**Secreted proteins of Thermothielavioides terrestris grown on untreated spruce**

The thermophilic ascomycete Thermothielavioides terrestris, a wood- and straw-degrading fungus, was grown for four days in liquid mineral medium with untreated spruce as its carbon source. The culture supernatant was cleared of wood and mycelium by centrifugation and filtration, then concentrated and dialysed, so the material is the secretome: mainly the carbohydrate-active enzymes the fungus releases to break down plant cell walls. Some intracellular proteins also reach such supernatants through hyphal lysis.

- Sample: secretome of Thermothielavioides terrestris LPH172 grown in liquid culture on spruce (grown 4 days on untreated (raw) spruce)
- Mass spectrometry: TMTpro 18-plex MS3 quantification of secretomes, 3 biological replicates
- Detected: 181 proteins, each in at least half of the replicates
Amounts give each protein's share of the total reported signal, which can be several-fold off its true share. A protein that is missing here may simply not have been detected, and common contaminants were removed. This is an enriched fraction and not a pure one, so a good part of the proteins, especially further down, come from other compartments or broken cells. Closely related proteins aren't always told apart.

rank	gene_or_accession	name	share (ppm)	detected_in
1	THTET00000005469	Glycoside hydrolase family 39	67000	3/3
2	THTET00000000335	Trehalase	65000	3/3
3	THTET00000007386	Extracellular membrane protein, CFEM domain	50000	3/3
4	THTET00000009589	Alpha-galactosidase	44000	3/3
5	THTET00000003035	1,3-beta-glucanosyltransferase	42000	3/3
6	THTET00000008205	Exo-alpha-L-1,5-arabinanase	42000	3/3
7	THTET00000010059	Galactose mutarotase-like	40000	3/3
8	THTET00000007631	Alpha-L-arabinofuranosidase	28000	3/3
9	THTET00000007602	Xylogalacturonan hydrolase	24000	3/3
10	THTET00000008250	Secreted aspartic endopeptidase	23000	3/3
11	THTET00000003076	Alpha-L-arabinofuranosidase	23000	3/3
12	THTET00000009549	Alpha-mannosidase	20000	3/3
13	THTET00000002581	Sprotulation-specific protein	19000	3/3
14	THTET00000005010	Lysozyme	18000	3/3
15	THTET00000004350		17000	3/3
16	THTET00000000150	Laccase	15000	3/3
17	THTET00000003238	Endo-beta-1,4-glucanase	14000	3/3
18	THTET00000005844	Alpha-L-arabinofuranosidase	14000	3/3
19	THTET00000007951	Endo-beta-1,3(4)-glucanase	12000	3/3
20	THTET00000007671	Exo-beta-1,3-glucanase	12000	3/3
21	THTET00000009483	Xyloglucanase	11000	3/3
22	THTET00000005167	Beta-galactosidase	11000	3/3
23	THTET00000004774	Serin endopeptidase	11000	3/3
24	THTET00000007947	Pectinesterase	11000	3/3
25	THTET00000006210	Beta-1,6-glucosidase	11000	3/3
26	THTET00000008780	Glucan 1,3-beta-glucosidase	9600	3/3
27	THTET00000000755	Uncharacterized protein	8800	3/3
28	THTET00000004516	Integral membrane protein Pth11-like protein	7900	3/3
29	THTET00000006117	Endoglucanase	7400	3/3
30	THTET00000003073	Alpha-L-arabinofuranosidase	7200	3/3
31	THTET00000002368	SGNH hydrolase	6800	3/3
32	THTET00000007950	Aspartic peptidase A1 family	6800	3/3
33	THTET00000006255	Endo-alpha-1,4-polygalactosaminidase	6800	3/3
34	THTET00000005546	Glucanase	6700	3/3
35	THTET00000003899	Peptide-N4-(N-acetyl-beta-glucosaminyl)asparagine amidase A	6400	3/3
36	THTET00000005723	Beta-glucosidase	6200	3/3
37	THTET00000009509	Glycosidase	6000	3/3
38	THTET00000005102	Exo-beta-1,3-glucanase	5700	3/3
39	THTET00000002060	Alcohol oxidase	5600	3/3
40	THTET00000007242	Xylanase	5600	3/3
41	THTET00000000708	Galactose oxidase	5200	3/3
42	THTET00000008253	Pectinesterase	5100	3/3
43	THTET00000004380	Cellobiose dehydrogenase	5100	3/3
44	THTET00000006545	Uncharacterized protein	5100	3/3
45	THTET00000008151	Glucose-methanol-choline oxidoreductase	5000	3/3
46	THTET00000001081	Beta-glucanase	4800	3/3
47	THTET00000003071	Ribonuclease/ribotoxin	4800	3/3
48	THTET00000002025	Uncharacterized protein	4700	3/3
49	THTET00000002526	Peptidase G1	4700	3/3
50	THTET00000001741	Beta-D-galactofuranosidase	4500	3/3
51	THTET00000005879	Endo-beta-1,4-glucanase	4500	3/3
52	THTET00000000339	Anchored cell wall protein 11-related	4200	3/3
53	THTET00000003147	Gulonolactone oxidase	4100	3/3
54	THTET00000008797	Cutinase	4100	3/3
55	THTET00000002720	Beta-glucosidase	4000	3/3
56	THTET00000006407		4000	3/3
57	THTET00000004342	Beta-glucosidase	3800	3/3
58	THTET00000005193	Lactonase	3800	3/3
59	THTET00000008918	Exo-alpha-1,6-mannosidase	3600	3/3
60	THTET00000008080	Beta-galactosidase	3500	3/3
61	THTET00000009077	Glucoamylase	3400	3/3
62	THTET00000006668	Uncharacterized protein	3400	3/3
63	THTET00000009440	Neutral ceramidase	3300	3/3
64	THTET00000000224	Endo-beta-1,4-glucanase	3300	3/3
65	THTET00000001244	Superoxide dismutase	3200	3/3
66	THTET00000004649	Exo-beta-1,3-glucanase	3100	3/3
67	THTET00000006797	Lactonase	2900	3/3
68	THTET00000000442	Cell wall synthesis protein	2900	3/3
69	THTET00000006237	Xylan α-1,2-glucuronidase	2900	3/3
70	THTET00000006091	Uncharacterized protein	2800	3/3
71	THTET00000000670	Uncharacterized protein	2700	3/3
72	THTET00000005959	Endo-beta-1,6-galactanase	2600	3/3
73	THTET00000008222	Xylan 1,4-beta-xylosidase	2500	3/3
74	THTET00000008227	Ribonuclease T2-like	2500	3/3
75	THTET00000006264	Xylogalacturonan hydrolase	2400	3/3
76	THTET00000007728	Glycoside hydrolase 76	2400	3/3
77	THTET00000005454	Signaling mucin MSB2	2300	3/3
78	THTET00000005553	Endo-beta-1,4-glucanase	2200	3/3
79	THTET00000006031	Xylogalacturonan hydrolase	2100	3/3
80	THTET00000005636	Carboxylic ester hydrolase	2000	3/3
81	THTET00000006537	Endo-beta-1,4-mannanase	1900	3/3
82	THTET00000001019	Endo-beta-1,4-glucanase	1900	3/3
83	THTET00000001418	RutC-like superfamily	1800	3/3
84	THTET00000003756	1,3-beta-glucanosyltransferase	1800	3/3
85	THTET00000008892	Uncharacterized protein	1800	3/3
86	THTET00000005013	Glucose-methanol-choline oxidoreductase	1700	3/3
87	THTET00000006053	Alpha-glucosidase	1700	3/3
88	THTET00000006305	Carboxylic ester hydrolase	1600	3/3
89	THTET00000005854	Uncharacterized protein	1600	3/3
90	THTET00000005436	Phosphatidylglycerol/phosphatidylinositol transfer protein	1500	3/3
91	THTET00000002313	Beta-xylosidase	1400	3/3
92	THTET00000009721	Lysozyme	1400	3/3
93	THTET00000001894	Endo-beta-1,4-galactanase	1400	3/3
94	THTET00000005512	Glucanase	1400	3/3
95	THTET00000002752	Actin	1400	3/3
96	THTET00000006529	Uncharacterized protein	1200	3/3
97	THTET00000000910	LysM domain protein	1200	3/3
98	THTET00000005829	Beta-glucosidase	1200	3/3
99	THTET00000007814	Acetylesterase	1200	3/3
100	THTET00000006021	Aldose 1-epimerase	1100	3/3
101	THTET00000009000	Endo-beta-1,4-glucanase	1100	3/3
102	THTET00000001282	Uncharacterized protein	1000	3/3
103	THTET00000009081	Carboxylic ester hydrolase	1000	3/3
104	THTET00000009640	Endo-beta-1,4-mannanase	980	3/3
105	THTET00000007514	Glucose-methanol-choline oxidoreductase	950	3/3
106	THTET00000003813	Glycoside hydrolase family 16	950	3/3
107	THTET00000009706	Beta-galactosidase	920	3/3
108	THTET00000005533	Exo-alpha-L-1,5-arabinanase	920	3/3
109	THTET00000005531	Catalase-peroxidase	900	3/3
110	THTET00000001872	WSC domain-containing protein	890	3/3
111	THTET00000006379	Exo-beta-1,3-galactanase	880	3/3
112	THTET00000005797	Glucanase	870	3/3
113	THTET00000008992	Oxidoreductase	870	3/3
114	THTET00000009005	Alpha-L-arabinofuranosidase	860	3/3
115	THTET00000002335	Rhamnogalacturonate lyase	840	3/3
116	THTET00000005812	Flavin monoamine oxidase	830	3/3
117	THTET00000007017	Mannosidase	810	3/3
118	THTET00000006499	Fungal cellulose binding domain	800	3/3
119	THTET00000004409	Histone H4	750	3/3
120	THTET00000006012	SGNH hydrolase	740	3/3
121	THTET00000000148	Uncharacterized protein	710	3/3
122	THTET00000009063	SH3 domain-containing protein	690	3/3
123	THTET00000007071	Phosphoesterase	660	3/3
124	THTET00000005948	Purple acid phosphatase	650	3/3
125	THTET00000009930	Histone H3	620	3/3
126	THTET00000010213	Glyceraldehyde-3-phosphate dehydrogenase	610	3/3
127	THTET00000000701	Phosphoesterase	570	3/3
128	THTET00000005389	Ubiquitin	560	3/3
129	THTET00000002133	Chitinase	550	3/3
130	THTET00000006144	Apolipoprotein	550	3/3
131	THTET00000004815	Beta-xylanase	520	3/3
132	THTET00000009331	Exo-beta-1,3-glucanase	510	3/3
133	THTET00000009069	Cellobiose dehydrogenase	500	3/3
134	THTET00000008478	Histone H2B	470	3/3
135	THTET00000006197	Beta-xylanase	460	3/3
136	THTET00000007889	Pectin lyase fold	460	3/3
137	THTET00000007439	Heat shock 70 kDa protein	460	3/3
138	THTET00000003085	Phosphoesterase	450	3/3
139	THTET00000009654	Purple acid phosphatase	450	3/3
140	THTET00000008134	Cupredoxin	440	3/3
141	THTET00000006409	DNA-directed RNA polymerase I, subunit RPA34.5	430	3/3
142	THTET00000006655	Glucanase	390	3/3
143	THTET00000002312	SGNH hydrolase	390	3/3
144	THTET00000002098	Non-structural maintenance of chromosomes element 4	360	3/3
145	THTET00000007315	Uncharacterized protein	360	3/3
146	THTET00000000245	Phospatase	340	3/3
147	THTET00000003027	Binding oxidoreductase	330	3/3
148	THTET00000001295	Clathrin coat assembly protein AP180-like	320	3/3
149	THTET00000001013	DUF4360 domain-containing protein	310	3/3
150	THTET00000000326	Beta-glucuronidase	270	3/3
151	THTET00000009709	Beta-glucanase	270	3/3
152	THTET00000005725	Uncharacterized protein	270	3/3
153	THTET00000001931	Tudor/PWWP/MBT superfamily protein	250	3/3
154	THTET00000000882	Secreted aspartic endopeptidase	240	3/3
155	THTET00000009088	Fimbrin/Plastin	240	3/3
156	THTET00000008300	DUF3237 domain-containing protein	230	3/3
157	THTET00000007128	Uncharacterized protein	220	3/3
158	THTET00000004629	PPM-type phosphatase domain superfamily	200	3/3
159	THTET00000006551	Uncharacterized protein	190	3/3
160	THTET00000007738	Xylogalacturonan hydrolase	190	3/3
161	THTET00000000886	Kinetochore Sim4 complex subunit Fta2	180	3/3
162	THTET00000008161	Beta-xylanase	170	3/3
163	THTET00000009378	Uncharacterized protein	150	3/3
164	THTET00000002016	NFACT protein	140	3/3
165	THTET00000000906	Xylan 1,4-beta-xylosidase	140	3/3
166	THTET00000008196	Glucose-methanol-choline oxidoreductase	140	3/3
167	THTET00000006514	Carboxylic ester hydrolase	130	3/3
168	THTET00000001787	Transcriptional activator HAP2	130	3/3
169	THTET00000001319	High mobility group protein	120	3/3
170	THTET00000000529	Uncharacterized protein	120	3/3
171	THTET00000008074	Uncharacterized protein	100	3/3
172	THTET00000009047	Cysteine proteinase	95	3/3
173	THTET00000009334	Uncharacterized protein	80	3/3
174	THTET00000006804	Elongation factor 2	70	2/3
175	THTET00000001129	Bromo adjacent homology (BAH) domain superfamily	70	2/3
176	THTET00000002213	Elongation factor 1-alpha	66	2/3
177	THTET00000003092	Allergen	63	3/3
178	THTET00000009148	5'-AMP-activated protein kinase subunit beta	55	2/3
179	THTET00000008683	Initiation factor 4G	55	3/3
180	THTET00000006387	Histone H1	42	2/3
181	THTET00000002793	Carboxypeptidase	41	2/3

Enzymes that strip side chains from hemicellulose and pectin rank high, including an exo-arabinanase, an alpha-galactosidase and four alpha-L-arabinofuranosidases. Many of the other top enzymes, such as 1,3-beta-glucanosyltransferase, exo-beta-1,3-glucanases and a trehalase, act on the fungus's own cell wall or storage sugars rather than on wood. A laccase is detected at the protein level. Values are each protein's share of the total measured signal, not absolute amounts.